# Soluble proteome of E. coli ΔmetC cells expressing the de novo protein Resc4 E14K mutant (rows 1–523 of 2094)

E. coli lacking metC cannot make cystathionine beta-lyase, an enzyme in methionine biosynthesis, so it cannot grow in minimal medium without help. Resc4 is a de novo designed protein that sustains growth of this deletion strain. Here cells expressing Resc4 carrying the E14K substitution were grown in minimal medium to stationary phase, and the soluble fraction was analysed.

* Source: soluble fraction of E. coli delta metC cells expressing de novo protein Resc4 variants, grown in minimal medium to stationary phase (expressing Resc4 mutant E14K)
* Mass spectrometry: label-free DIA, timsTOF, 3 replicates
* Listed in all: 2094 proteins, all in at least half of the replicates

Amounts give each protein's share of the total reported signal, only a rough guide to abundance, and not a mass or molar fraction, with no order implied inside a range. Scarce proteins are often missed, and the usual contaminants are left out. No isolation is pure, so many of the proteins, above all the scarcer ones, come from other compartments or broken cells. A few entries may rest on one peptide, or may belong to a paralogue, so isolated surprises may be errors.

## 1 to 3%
* Isocitrate lyase (aceA)
* Glyceraldehyde-3-phosphate dehydrogenase A (gapA) — annotated in: cytoplasm
* DNA-binding protein H-NS (hns) — annotated in: cytoplasm and nucleoid
* Malate dehydrogenase (mdh)
* Cystathionine gamma-synthase (metB) — annotated in: cytoplasm
* 5-methyltetrahydropteroyltriglutamate--homocysteine methyltransferase (metE)
* Elongation factor Tu 1 (tufA) — annotated in: cytoplasm and cell inner membrane

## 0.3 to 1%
* Pyruvate dehydrogenase E1 component (aceE)
* Dihydrolipoyllysine-residue acetyltransferase component of pyruvate dehydrogenase complex (aceF)
* Bifunctional aldehyde-alcohol dehydrogenase AdhE (adhE)
* Alkyl hydroperoxide reductase C (ahpC) — annotated in: cytoplasm
* Aspartate-semialdehyde dehydrogenase (asd)
* Aspartate aminotransferase (aspC) — annotated in: cytoplasm
* PTS system glucose-specific EIIA component (crr) — annotated in: cytoplasm
* Cold shock-like protein CspC (cspC) — annotated in: cytoplasm
* Cysteine synthase A (cysK)
* 2,3,4,5-tetrahydropyridine-2,6-dicarboxylate N-succinyltransferase (dapD) — annotated in: cytoplasm
* Chaperone protein DnaK (dnaK) — annotated in: cytoplasm and cell inner membrane
* Enolase (eno) — annotated in: cytoplasm and cytoskeleton
* 3-oxoacyl-[acyl-carrier-protein] synthase 1 (fabB) — annotated in: cytoplasm
* Elongation factor G (fusA) — annotated in: cytoplasm
* NADP-specific glutamate dehydrogenase (gdhA)
* Citrate synthase (gltA)
* Serine hydroxymethyltransferase (glyA) — annotated in: cytoplasm
* 6-phosphogluconate dehydrogenase, decarboxylating (gnd)
* 2,3-bisphosphoglycerate-dependent phosphoglycerate mutase (gpmA)
* Chaperonin GroEL (groEL) — annotated in: cytoplasm
* Co-chaperonin GroES (groES) — annotated in: cytoplasm
* Histidinol-phosphate aminotransferase (hisC)
* ATP phosphoribosyltransferase (hisG) — annotated in: cytoplasm
* DNA-binding protein HU-alpha (hupA) — annotated in: cytoplasm and nucleoid
* Isocitrate dehydrogenase [NADP] (icd)
* Integration host factor subunit alpha (ihfA) — annotated in: cytoplasm and nucleoid
* Leu/Ile/Val-binding protein (livJ) — annotated in: periplasm
* Dihydrolipoyl dehydrogenase (lpdA) — annotated in: cytoplasm and cell inner membrane
* Homoserine O-succinyltransferase (metAS) — annotated in: cytoplasm
* 5,10-methylenetetrahydrofolate reductase (metF)
* S-adenosylmethionine synthase (metK) — annotated in: cytoplasm
* Bifunctional aspartokinase/homoserine dehydrogenase 2 (metL)
* D-methionine-binding lipoprotein MetQ (metQ) — annotated in: cell membrane
* Molybdenum cofactor biosynthesis protein B (moaB)
* Periplasmic oligopeptide-binding protein OppA (oppA) — annotated in: periplasm
* Osmotically-inducible protein Y (osmY) — annotated in: periplasm
* Formate acetyltransferase 1 (pflB) — annotated in: cytoplasm
* Phosphoglycerate kinase (pgk) — annotated in: cytoplasm
* Bifunctional chorismate mutase/prephenate dehydratase (pheA) — annotated in: cytoplasm
* Phenylalanine--tRNA ligase beta subunit (pheT) — annotated in: cytoplasm
* Phosphocarrier protein HPr (ptsH) — annotated in: cytoplasm
* Adenylosuccinate synthetase (purA) — annotated in: cytoplasm
* 2-iminobutanoate/2-iminopropanoate deaminase (ridA) — annotated in: cytoplasm
* Large ribosomal subunit protein uL1 (rplA)
* Large ribosomal subunit protein uL5 (rplE)
* Large ribosomal subunit protein uL6 (rplF)
* Large ribosomal subunit protein bL9 (rplI)
* Large ribosomal subunit protein uL10 (rplJ)
* Large ribosomal subunit protein bL12 (rplL)
* Large ribosomal subunit protein uL15 (rplO)
* DNA-directed RNA polymerase subunit alpha (rpoA)
* Small ribosomal subunit protein bS1 (rpsA) — annotated in: cytoplasm
* Small ribosomal subunit protein uS3 (rpsC)
* Small ribosomal subunit protein uS4 (rpsD)
* D-3-phosphoglycerate dehydrogenase (serA)
* Chaperone protein Skp (skp) — annotated in: periplasm
* Transaldolase B (talB) — annotated in: cytoplasm
* Trigger factor (tig) — annotated in: cytoplasm
* Thiol peroxidase (tpx) — annotated in: periplasm and cytoplasm
* Thioredoxin 1 (trxA)
* Elongation factor Ts (tsf) — annotated in: cytoplasm
* Uncharacterized protein YncE (yncE)
* High-affinity zinc uptake system protein ZnuA (znuA) — annotated in: periplasm

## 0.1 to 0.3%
* Malate synthase A (aceB)
* Acetate kinase (ackA)
* Acyl carrier protein (acpP)
* Adenylate kinase (adk)
* Alanine--tRNA ligase (alaS)
* Aerobic respiration control protein ArcA (arcA)
* ABC transporter arginine-binding protein 1 (artJ)
* Asparagine--tRNA ligase (asnS)
* Peroxiredoxin Bcp (bcp)
* Carbonic anhydrase 2 (can)
* Carbamoyl phosphate synthase small chain (carA)
* ATP-dependent Clp protease proteolytic subunit (clpP)
* Carbon storage regulator (csrA)
* Thiosulfate-binding protein (cysP)
* Purine nucleoside phosphorylase DeoD-type (deoD)
* Dipeptide-binding protein (dppA)
* KHG/KDPG aldolase (eda)
* Enterobactin synthase component B (entB)
* 3-hydroxydecanoyl-[acyl-carrier-protein] dehydratase (fabA)
* Malonyl CoA-acyl carrier protein transacylase (fabD)
* 3-oxoacyl-[acyl-carrier-protein] reductase FabG (fabG)
* Beta-ketoacyl-[acyl-carrier-protein] synthase III (fabH)
* Enoyl-[acyl-carrier-protein] reductase [NADH] FabI (fabI)
* Fructose-bisphosphate aldolase class 2 (fbaA)
* FKBP-type peptidyl-prolyl cis-trans isomerase FkpA (fkpA)
* GTP cyclohydrolase 1 (folE)
* Ribosome-recycling factor (frr)
* Glyoxylate/hydroxypyruvate reductase B (ghrB)
* Glutamine synthetase (glnA)
* Nitrogen regulatory protein P-II 1 (glnB)
* Glutamine-binding periplasmic protein (glnH)
* Glutamate/aspartate import solute-binding protein (gltI)
* Phosphoheptose isomerase (gmhA)
* 2,3-bisphosphoglycerate-independent phosphoglycerate mutase (gpmI)
* Xanthine-guanine phosphoribosyltransferase (gpt)
* Protein GrpE (grpE)
* Glutaredoxin 3 (grxC)
* Glutaredoxin 4 (grxD)
* Glutathione S-transferase GstB (gstB)
* Inosine-5'-monophosphate dehydrogenase (guaB)
* 7alpha-hydroxysteroid dehydrogenase (hdhA)
* Purine nucleoside phosphoramidase (hinT)
* Histidine biosynthesis bifunctional protein HisB (hisB)
* Histidinol dehydrogenase (hisD)
* Imidazole glycerol phosphate synthase subunit HisF (hisF)
* Histidine-binding periplasmic protein (hisJ)
* DNA-binding protein HU-beta (hupB)
* Integration host factor subunit beta (ihfB)
* Isoleucine--tRNA ligase (ileS)
* Ketol-acid reductoisomerase (NADP(+)) (ilvC)
* Translation initiation factor IF-3 (infC)
* Cysteine desulfurase IscS (iscS)
* Iron-sulfur cluster assembly scaffold protein IscU (iscU)
* 2-isopropylmalate synthase (leuA)
* 3-isopropylmalate dehydrogenase (leuB)
* Leucine--tRNA ligase (leuS)
* Leucine-responsive regulatory protein (lrp)
* S-ribosylhomocysteine lyase (luxS)
* Lysine--tRNA ligase (lysS)
* Methionine--tRNA ligase (metG)
* D-galactose/methyl-galactoside binding periplasmic protein MglB (mglB)
* Homocysteine S-methyltransferase (mmuM)
* NH(3)-dependent NAD(+) synthetase (nadE)
* Nucleoside diphosphate kinase (ndk)
* Transcription termination/antitermination protein NusG (nusG)
* Outer membrane protein A (ompA)
* Peroxiredoxin OsmC (osmC)
* Cytosol non-specific dipeptidase (pepD)
* Aminopeptidase N (pepN)
* ATP-dependent 6-phosphofructokinase isozyme 1 (pfkA)
* 6-phosphogluconolactonase (pgl)
* Phenylalanine--tRNA ligase alpha subunit (pheS)
* Polyribonucleotide nucleotidyltransferase (pnp)
* Spermidine/putrescine-binding periplasmic protein (potD)
* Putrescine-binding periplasmic protein PotF (potF)
* Inorganic pyrophosphatase (ppa)
* Phosphoenolpyruvate carboxylase (ppc)
* Peptidyl-prolyl cis-trans isomerase B (ppiB)
* Proline--tRNA ligase (proS)
* Ribose-phosphate pyrophosphokinase (prs)
* Phosphate acetyltransferase (pta)
* Phosphoenolpyruvate-protein phosphotransferase (ptsI)
* Phosphoribosylaminoimidazole-succinocarboxamide synthase (purC)
* Pyruvate kinase II (pykA)
* Pyruvate kinase I (pykF)
* Aspartate carbamoyltransferase catalytic subunit (pyrB)
* Dihydroorotase (pyrC)
* Aspartate carbamoyltransferase regulatory chain (pyrI)
* Ribose import binding protein RbsB (rbsB)
* Transcription termination factor Rho (rho)
* Large ribosomal subunit protein uL2 (rplB)
* Large ribosomal subunit protein uL11 (rplK)
* Large ribosomal subunit protein bL17 (rplQ)
* Large ribosomal subunit protein uL18 (rplR)
* Large ribosomal subunit protein bL19 (rplS)
* Large ribosomal subunit protein bL20 (rplT)
* Large ribosomal subunit protein uL24 (rplX)
* Large ribosomal subunit protein uL30 (rpmD)
* Large ribosomal subunit protein bL31 (rpmE)
* DNA-directed RNA polymerase subunit beta (rpoB)
* DNA-directed RNA polymerase subunit beta' (rpoC)
* Small ribosomal subunit protein uS2 (rpsB)
* Small ribosomal subunit protein uS5 (rpsE)
* Small ribosomal subunit protein bS6 (rpsF)
* Small ribosomal subunit protein uS7 (rpsG)
* Small ribosomal subunit protein uS8 (rpsH)
* Small ribosomal subunit protein uS10 (rpsJ)
* Small ribosomal subunit protein uS12 (rpsL)
* Small ribosomal subunit protein uS13 (rpsM)
* Small ribosomal subunit protein uS15 (rpsO)
* Small ribosomal subunit protein bS18 (rpsR)
* Small ribosomal subunit protein bS20 (rpsT)
* Regulator of ribonuclease activity A (rraA)
* Protein-export protein SecB (secB)
* Phosphoserine aminotransferase (serC)
* Serine--tRNA ligase (serS)
* FKBP-type peptidyl-prolyl cis-trans isomerase SlyD (slyD)
* Polyamine aminopropyltransferase (speE)
* Succinate--CoA ligase [ADP-forming] subunit beta (sucC)
* Succinate--CoA ligase [ADP-forming] subunit alpha (sucD)
* Toxin-antitoxin biofilm protein TabA (tabA)
* Transaldolase A (talA)
* L-cystine-binding protein TcyJ (tcyJ)
* Hydroxyethylthiazole kinase (thiM)
* Threonine--tRNA ligase (thrS)
* Transketolase 1 (tktA)
* Tol-Pal system protein TolB (tolB)
* Triosephosphate isomerase (tpiA)
* Tryptophan synthase alpha chain (trpA)
* Tyrosine--tRNA ligase (tyrS)
* Uracil phosphoribosyltransferase (upp)
* Universal stress protein A (uspA)
* Aldehyde reductase YahK (yahK)
* Uncharacterized protein YahO (yahO)
* Nucleotide-binding protein YajQ (yajQ)
* Methionine aminotransferase (ybdL)
* UPF0227 protein YcfP (ycfP)
* Oxaloacetate tautomerase YcgM (ycgM)
* Protein YciI (yciI)
* NADP-dependent 3-hydroxy acid dehydrogenase YdfG (ydfG)
* Protein YdgH (ydgH)
* Putative monooxygenase YdhR (ydhR)
* Putative NAD(P)H nitroreductase YdjA (ydjA)
* UPF0304 protein YfbU (yfbU)
* Probable Fe(2+)-trafficking protein (yggX)
* Metal-binding protein ZinT (zinT)
* Glucose-6-phosphate 1-dehydrogenase (zwf)

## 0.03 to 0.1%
* Acetyl-coenzyme A carboxylase carboxyl transferase subunit alpha (accA)
* Biotin carboxyl carrier protein of acetyl-CoA carboxylase (accB)
* Biotin carboxylase (accC)
* Acetyl-coenzyme A carboxylase carboxyl transferase subunit beta (accD)
* Aconitate hydratase A (acnA)
* Aconitate hydratase B (acnB)
* Probable acrylyl-CoA reductase AcuI (acuI)
* Adenosine deaminase (add)
* Alkyl hydroperoxide reductase subunit F (ahpF)
* Lactaldehyde dehydrogenase (aldA)
* AMP nucleosidase (amn)
* Adenine phosphoribosyltransferase (apt)
* Acetylornithine/succinyldiaminopimelate aminotransferase (argD)
* Argininosuccinate synthase (argG)
* Argininosuccinate lyase (argH)
* Arginine--tRNA ligase (argS)
* Lysine/arginine/ornithine-binding periplasmic protein (argT)
* 3-phosphoshikimate 1-carboxyvinyltransferase (aroA)
* 3-dehydroquinate synthase (aroB)
* Chorismate synthase (aroC)
* 3-dehydroquinate dehydratase (aroD)
* Phospho-2-dehydro-3-deoxyheptonate aldolase, Phe-sensitive (aroG)
* Shikimate kinase 1 (aroK)
* Putative ABC transporter arginine-binding protein 2 (artI)
* Asparagine synthetase B [glutamine-hydrolyzing] (asnB)
* Aspartate--tRNA ligase (aspS)
* ATP synthase subunit alpha (atpA)
* ATP synthase subunit beta (atpD)
* FMN-dependent NADH:quinone oxidoreductase (azoR)
* 6-phospho-beta-glucosidase BglA (bglA)
* Large ribosomal subunit assembly factor BipA (bipA)
* Thioredoxin/glutathione peroxidase BtuE (btuE)
* Carbamoyl phosphate synthase large chain (carB)
* Chaperone protein ClpB (clpB)
* Cell division coordinator CpoB (cpoB)
* Transcriptional regulatory protein CpxR (cpxR)
* Sigma factor-binding protein Crl (crl)
* DNA-binding transcriptional dual regulator CRP (crp)
* Sulfite reductase [NADPH] flavoprotein alpha-component (cysJ)
* 3'(2'),5'-bisphosphate nucleotidase CysQ (cysQ)
* Cysteine--tRNA ligase (cysS)
* 4-hydroxy-tetrahydrodipicolinate synthase (dapA)
* Dipeptidyl carboxypeptidase (dcp)
* D-alanine--D-alanine ligase A (ddlA)
* Periplasmic serine endoprotease DegP (degP)
* Periplasmic pH-dependent serine endoprotease DegQ (degQ)
* Phosphopentomutase (deoB)
* Deoxyribose-phosphate aldolase (deoC)
* Methylglyoxal reductase DkgA (dkgA)
* RNA polymerase-binding transcription factor DksA (dksA)
* DNA protection during starvation protein (dps)
* Thiol:disulfide interchange protein DsbA (dsbA)
* Entericidin B (ecnB)
* Ecotin (eco)
* Iron uptake system component EfeO (efeO)
* Elongation factor P (efp)
* Protein ElaB (elaB)
* Probable GTP-binding protein EngB (engB)
* 2,3-dihydro-2,3-dihydroxybenzoate dehydrogenase (entA)
* Isochorismate synthase EntC (entC)
* Enterobactin synthase component F (entF)
* Probable L,D-transpeptidase ErfK/SrfK (erfK)
* Energy-dependent translational throttle protein EttA (ettA)
* 3-oxoacyl-[acyl-carrier-protein] synthase 2 (fabF)
* 2Fe-2S ferredoxin (fdx)
* FKBP-type 22 kDa peptidyl-prolyl cis-trans isomerase (fklB)
* Methionyl-tRNA formyltransferase (fmt)
* Bifunctional protein FolD (folD)
* Dihydroneopterin triphosphate 2'-epimerase (folX)
* NAD(P)H-flavin reductase (fre)
* Bacterial non-heme ferritin (ftnA)
* Cell division protein FtsZ (ftsZ)
* Ferric uptake regulation protein (fur)
* Succinate-semialdehyde dehydrogenase [NADP(+)] GabD (gabD)
* 4-aminobutyrate aminotransferase GabT (gabT)
* UTP--glucose-1-phosphate uridylyltransferase (galF)
* Aldose 1-epimerase (galM)
* UTP--glucose-1-phosphate uridylyltransferase (galU)
* D-tagatose-1,6-bisphosphate aldolase subunit GatY (gatY)
* Glycine cleavage system H protein (gcvH)
* Glycine dehydrogenase (decarboxylating) (gcvP)
* Aminomethyltransferase (gcvT)
* Glyoxylate/hydroxypyruvate reductase A (ghrA)
* Glucose-1-phosphate adenylyltransferase (glgC)
* Glycogen phosphorylase (glgP)
* Glucokinase (glk)
* Phosphoglucosamine mutase (glmM)
* Glutamine--fructose-6-phosphate aminotransferase [isomerizing] (glmS)
* Glutamine--tRNA ligase (glnS)
* Glutamate--tRNA ligase (gltX)
* Glycine--tRNA ligase alpha subunit (glyQ)
* Glycine--tRNA ligase beta subunit (glyS)
* Protein GnsB (gnsB)
* Glutathione reductase (gor)
* Transcription elongation factor GreA (greA)
* Glutaredoxin 2 (grxB)
* Glutathione synthetase (gshB)
* Glutathione-binding protein GsiB (gsiB)
* Glutathione S-transferase GstA (gstA)
* GMP synthase [glutamine-hydrolyzing] (guaA)
* GMP reductase (guaC)
* DNA gyrase subunit A (gyrA)
* Protein/nucleic acid deglycase 1 (hchA)
* Hydroxycarboxylate dehydrogenase A (hcxA)
* Hydroxycarboxylate dehydrogenase B (hcxB)
* 1-(5-phosphoribosyl)-5-[(5-phosphoribosylamino)methylideneamino] imidazole-4-carboxamide isomerase (hisA)
* Imidazole glycerol phosphate synthase subunit HisH (hisH)
* Histidine--tRNA ligase (hisS)
* ADP-L-glycero-D-manno-heptose-6-epimerase (hldD)
* Co-chaperone protein HscB (hscB)
* ATP-dependent protease subunit HslV (hslV)
* Chaperone protein HtpG (htpG)
* Hexitol phosphatase B (hxpB)
* Acetolactate synthase isozyme 1 large subunit (ilvB)
* Branched-chain-amino-acid aminotransferase (ilvE)
* Acetolactate synthase isozyme 3 small subunit (ilvH)
* Translation initiation factor IF-1 (infA)
* Translation initiation factor IF-2 (infB)
* Inhibitor of vertebrate lysozyme (ivy)
* Catalase-peroxidase (katG)
* 2-dehydro-3-deoxyphosphooctonate aldolase (kdsA)
* 3-deoxy-manno-octulosonate cytidylyltransferase (kdsB)
* D-lactate dehydrogenase (ldhA)
* Elongation factor 4 (lepA)
* 3-isopropylmalate dehydratase large subunit (leuC)
* 3-isopropylmalate dehydratase small subunit (leuD)
* Leucine-specific-binding protein (livK)
* Outer-membrane lipoprotein carrier protein (lolA)
* Lon protease (lon)
* Major outer membrane lipoprotein Lpp (lpp)
* Acyl-[acyl-carrier-protein]--UDP-N-acetylglucosamine O-acyltransferase (lpxA)
* Low specificity L-threonine aldolase (ltaE)
* Lysine-sensitive aspartokinase 3 (lysC)
* NADP-dependent malic enzyme (maeB)
* Methionine aminopeptidase (map)
* Glucans biosynthesis protein G (mdoG)
* metC rescuer protein 4 MetC_Res_4 (metC_Res_4)
* Methionine synthase (metH)
* Met repressor (metJ)
* Methionine import ATP-binding protein MetN (metN)
* Septum site-determining protein MinD (minD)
* Protein MioC (mioC)
* L-amino acid N-acyltransferase MnaT (mnaT)
* Cyclic pyranopterin monophosphate synthase (moaC)
* Molybdopterin synthase sulfur carrier subunit (moaD)
* Molybdopterin synthase catalytic subunit (moaE)
* Cell shape-determining protein MreB (mreB)
* Small-conductance mechanosensitive channel (mscS)
* Peptide methionine sulfoxide reductase MsrA (msrA)
* 5'-methylthioadenosine/S-adenosylhomocysteine nucleosidase (mtnN)
* UDP-N-acetylmuramoyl-tripeptide--D-alanyl-D-alanine ligase (murF)
* Ribonucleotide monophosphatase NagD (nagD)
* Nitrate/nitrite response regulator protein NarL (narL)
* Oxygen-insensitive NAD(P)H nitroreductase (nfsB)
* Fe/S biogenesis protein NfuA (nfuA)
* Transcription termination/antitermination protein NusA (nusA)
* DNA-binding dual transcriptional regulator OmpR (ompR)
* 3-methyl-2-oxobutanoate hydroxymethyltransferase (panB)
* Pantothenate synthetase (panC)
* Erythronate-4-phosphate dehydrogenase (pdxB)
* Cytosol aminopeptidase (pepA)
* Peptidase B (pepB)
* Xaa-Pro aminopeptidase (pepP)
* Xaa-Pro dipeptidase (pepQ)
* Peptidase T (pepT)
* ATP-dependent 6-phosphofructokinase isozyme 2 (pfkB)
* Glucose-6-phosphate isomerase (pgi)
* Phosphoglucomutase (pgm)
* Transcriptional regulatory protein PhoP (phoP)
* Inhibitor of g-type lysozyme (pliG)
* Metalloprotease PmbA (pmbA)
* Nicotinate phosphoribosyltransferase (pncB)
* Pyruvate dehydrogenase [ubiquinone] (poxB)
* Pyrimidine/purine nucleoside phosphorylase (ppnP)
* Phosphoenolpyruvate synthase (ppsA)
* Exopolyphosphatase (ppx)
* Peptide chain release factor RF2 (prfB)
* Oligopeptidase A (prlC)
* Gamma-glutamyl phosphate reductase (proA)
* Phage shock protein A (pspA)
* Nitrogen regulatory protein (ptsN)
* Adenylosuccinate lyase (purB)
* Phosphoribosylamine--glycine ligase (purD)
* N5-carboxyaminoimidazole ribonucleotide mutase (purE)
* Bifunctional purine biosynthesis protein PurH (purH)
* Phosphoribosylformylglycinamidine synthase (purL)
* HTH-type transcriptional repressor PurR (purR)
* Formate-dependent phosphoribosylglycinamide formyltransferase (purT)
* Formyltetrahydrofolate deformylase (purU)
* Ribosome-associated inhibitor A (raiA)
* dITP/XTP pyrophosphatase (rdgB)
* Recombination-associated protein RdgC (rdgC)
* Protein RecA (recA)
* Riboflavin synthase (ribC)
* 6,7-dimethyl-8-ribityllumazine synthase (ribE)
* Exoribonuclease 2 (rnb)
* Ribonuclease 3 (rnc)
* Ribonuclease E (rne)
* Ribonuclease R (rnr)
* Ribose-5-phosphate isomerase A (rpiA)
* Large ribosomal subunit protein uL3 (rplC)
* Large ribosomal subunit protein uL4 (rplD)
* Large ribosomal subunit protein uL13 (rplM)
* Large ribosomal subunit protein uL14 (rplN)
* Large ribosomal subunit protein uL16 (rplP)
* Large ribosomal subunit protein bL21 (rplU)
* Large ribosomal subunit protein uL22 (rplV)
* Large ribosomal subunit protein uL23 (rplW)
* Large ribosomal subunit protein bL25 (rplY)
* Large ribosomal subunit protein uL29 (rpmC)
* Large ribosomal subunit protein bL36A (rpmJ)
* RNA polymerase sigma factor RpoD (rpoD)
* DNA-directed RNA polymerase subunit omega (rpoZ)
* Small ribosomal subunit protein uS9 (rpsI)
* Small ribosomal subunit protein uS11 (rpsK)
* Small ribosomal subunit protein bS16 (rpsP)
* Small ribosomal subunit protein uS17 (rpsQ)
* Small ribosomal subunit protein uS19 (rpsS)
* Regulator of ribonuclease activity B (rraB)
* Ribosomal RNA small subunit methyltransferase C (rsmC)
* Ribosomal small subunit pseudouridine synthase A (rsuA)
* Protein translocase subunit SecA (secA)
* Protein translocase subunit SecD (secD)
* SsrA-binding protein (smpB)
* Superoxide dismutase [Mn] (sodA)
* Superoxide dismutase [Fe] (sodB)
* Superoxide dismutase [Cu-Zn] (sodC)
* N-methyl-L-tryptophan oxidase (solA)
* Biosynthetic arginine decarboxylase (speA)
* Agmatinase (speB)
* Single-stranded DNA-binding protein (ssb)
* Stringent starvation protein A (sspA)
* 2-oxoglutarate dehydrogenase E1 component (sucA)
* Dihydrolipoyllysine-residue succinyltransferase component of 2-oxoglutarate dehydrogenase complex (sucB)
* Probable ATP-dependent transporter SufC (sufC)
* Cysteine desulfurase (sufS)
* Chaperone SurA (surA)
* Protein tas (tas)
* Putative reactive intermediate deaminase TdcF (tdcF)
* Thioesterase 1/protease 1/lysophospholipase L1 (tesA)
* Queuine tRNA-ribosyltransferase (tgt)
* Thiamine-binding periplasmic protein (thiB)
* Phosphomethylpyrimidine synthase (thiC)
* Hydroxymethylpyrimidine/phosphomethylpyrimidine kinase (thiD)
* Thiamine-phosphate synthase (thiE)
* Thiazole synthase (thiG)
* Bifunctional aspartokinase/homoserine dehydrogenase 1 (thrA)
* Threonine synthase (thrC)
* Transketolase 2 (tktB)
* Tryptophanase (tnaA)
* DNA topoisomerase 1 (topA)
* Tryptophan synthase beta chain (trpB)
* Tryptophan biosynthesis protein TrpCF (trpC)
* Anthranilate synthase component 1 (trpE)
* Bifunctional protein TrpGD (trpGD)
* Tryptophan--tRNA ligase (trpS)
* tRNA pseudouridine synthase B (truB)
* Thioredoxin reductase (trxB)
* DNA replication terminus site-binding protein (tus)
* Aromatic-amino-acid aminotransferase (tyrB)
* Uridine phosphorylase (udp)
* Protein UshA (ushA)
* Universal stress protein E (uspE)
* Valine--tRNA ligase (valS)
* NAD(P)H dehydrogenase (quinone) (wrbA)
* UPF0325 protein YaeH (yaeH)
* Sec translocon accessory complex subunit YajC (yajC)
* Cys-tRNA(Pro)/Cys-tRNA(Cys) deacylase YbaK (ybaK)
* PhoH-like protein (ybeZ)
* GTP cyclohydrolase 1 type 2 homolog (ybgI)
* Uncharacterized protein YbgS (ybgS)
* Uncharacterized protein YbiB (ybiB)
* Probable L,D-transpeptidase YbiS (ybiS)
* PKHD-type hydroxylase YbiX (ybiX)
* Probable hydrolase YcaC (ycaC)
* Uncharacterized protein YccU (yccU)
* Probable phosphatase YcdX (ycdX)
* Large ribosomal RNA subunit accumulation protein YceD (yceD)
* UPF0502 protein YceH (yceH)
* Protein YceI (yceI)
* Ribosome-binding ATPase YchF (ychF)
* Uncharacterized protein YciO (yciO)
* Putative glucose-6-phosphate 1-epimerase (yeaD)
* Serine/threonine kinase YeaG (yeaG)
* Isochorismatase family protein YecD (yecD)
* Protein YeeZ (yeeZ)
* UPF0339 protein YegP (yegP)
* Elongation factor P-like protein (yeiP)
* Phosphodiesterase YfcE (yfcE)
* Glutathione S-transferase YfcF (yfcF)
* Uncharacterized protein YfgD (yfgD)
* Uncharacterized tRNA/rRNA methyltransferase YfiF (yfiF)
* tRNA-modifying protein YgfZ (ygfZ)
* Disulfide-bond oxidoreductase YghU (yghU)
* Probable quinol monooxygenase YgiN (ygiN)
* Protein YgiW (ygiW)
* RNA-binding protein YhbY (yhbY)
* Uncharacterized protein YhdN (yhdN)
* Protein YhfA (yhfA)
* Uncharacterized GST-like protein YibF (yibF)
* Endoribonuclease YicC (yicC)
* Uncharacterized protein YjbR (yjbR)
* RutC family protein YoaB (yoaB)
* NADPH-dependent ferric-chelate reductase (yqjH)
* Gamma-glutamylcyclotransferase family protein YtfP (ytfP)
* Cell division protein ZapB (zapB)

Methionine biosynthesis and uptake proteins rank high, including MetB, MetE, MetK, MetF, MetL, MetAS and the methionine-binding lipoprotein MetQ, as expected for a strain under pressure in this pathway. Isocitrate lyase (AceA) is also prominent, in line with glyoxylate shunt activity in stationary-phase cells.